CD79B – B-cell antigen receptor complex-associated protein beta chain in Homo sapiens

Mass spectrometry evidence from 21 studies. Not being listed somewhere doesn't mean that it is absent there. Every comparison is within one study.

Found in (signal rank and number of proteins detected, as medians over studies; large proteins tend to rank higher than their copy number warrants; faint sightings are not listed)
• Ramos cells | no. 1200 of 4500 (5 studies, 440 to 4600)
• naive B cells | no. 1400 of 3300 (2 studies, 930 to 2000)
• OCI-Ly1 cells | no. 2600 of 7900 (1 study)
• HMy2.C1R cells | no. 2700 of 7700 (1 study)
• JeKo-1 cells | no. 2600 of 5500 (1 study)
• tonsil | no. 2500 of 5000 (1 study)
• B cells | no. 2700 of 4400 (2 studies, 970 to 4300)
• NALM-6 cells | no. 4600 of 8100 (1 study)
• RC-K8 cells | no. 4700 of 7800 (1 study)

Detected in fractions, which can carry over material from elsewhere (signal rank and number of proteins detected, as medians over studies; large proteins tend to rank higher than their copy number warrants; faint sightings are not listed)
• BJAB cells, cell surface | no. 60 of 940 (1 study)
• B cells, cell surface | no. 39 of 380 (1 study)
• B cells, cell surface (Homo sapiens with Human gammaherpesvirus 4) | no. 94 of 410 (1 study)

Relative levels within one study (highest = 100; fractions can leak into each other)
• haematopoietic and lymphoid cancer cell lines 100, urinary tract cancer cells 13, pleura cancer cell lines 12, pancreas cancer cell lines 11, down to autonomic ganglia cancer cell lines 1
• TANOUE cells 100, SUP-B15 cells 83, 380 cells 68, NALM-6 cells 66, down to MOLT-16 cells 7

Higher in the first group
• human OCI-Ly8 diffuse large B cell lymphoma cells | DOT1L inhibitor plus EZH2 inhibitor vs DMSO | 1.6-fold (n=4)
• human SEM B-cell acute lymphoblastic leukemia cells carrying an auxin-inducible degron on CTCF | CTCF degradation by IAA (12 h) vs untreated | 1.4-fold (n=3)
• human SEM B-cell acute lymphoblastic leukemia cells carrying an auxin-inducible degron on CTCF | CTCF degradation by IAA (24 h) vs untreated | 1.6-fold (n=3)
• human SEM B-cell acute lymphoblastic leukemia cells carrying an auxin-inducible degron on CTCF | CTCF degradation by IAA (48 h) vs untreated | 1.7-fold (n=3)

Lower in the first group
• primary B cells isolated from human peripheral blood and cultured | EBV infection (2 days) vs uninfected | 1.5-fold (n=3)
• primary B cells isolated from human peripheral blood and cultured | EBV infection (4 days) vs uninfected | 1.8-fold (n=3)
• primary B cells isolated from human peripheral blood and cultured | EBV infection (7 days) vs uninfected | 1.7-fold (n=3)
• primary B cells isolated from human peripheral blood and cultured | EBV infection (14 days) vs uninfected | 2.1-fold (n=3)
• primary B cells isolated from human peripheral blood and cultured | EBV infection (28 days) vs uninfected | 2.1-fold (n=3)
• human JeKo-1 mantle cell lymphoma cells with CRISPR activation | CTL019 CAR-T cells (3 days) vs no CAR-T cells, non-targeting control | 3.9-fold (n=3)
• human RC-K8 lymphoma cell clones | ZNF217 knockout vs wild type | 2.2-fold (n=4)

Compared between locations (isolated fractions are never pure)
• Homo sapiens | CD8+ T cells vs B cells | quantified only in B cells (n=4)

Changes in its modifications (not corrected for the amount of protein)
• K219 ubiquitination (GlyGly on lysine) (P40259): human TMD8 B-cell lymphoma cells | CSK inhibitor (5 min) vs DMSO | 3.2-fold higher (n=2)
• K219 ubiquitination (GlyGly on lysine) (P40259): human TMD8 B-cell lymphoma cells expressing analog-sensitive CSK-T266G | 3-IB-PP1 (5 min) vs DMSO | 2.4-fold higher (n=3)
• S221 phosphorylation (P40259): human BL-2 Burkitt lymphoma cells | 30 min anti-IgM stimulation vs unstimulated, both with DMSO solvent | 2.5-fold higher (n=2)
• Y207 tyrosine phosphorylation (P40259): human HBL1 B-cell lymphoma cells | CSK inhibitor (15 min) vs DMSO | 1.8-fold lower (n=3)
• Y207 tyrosine phosphorylation (P40259): human HBL1 B-cell lymphoma cells | CSK inhibitor (120 min) vs DMSO | 2.7-fold lower (n=3)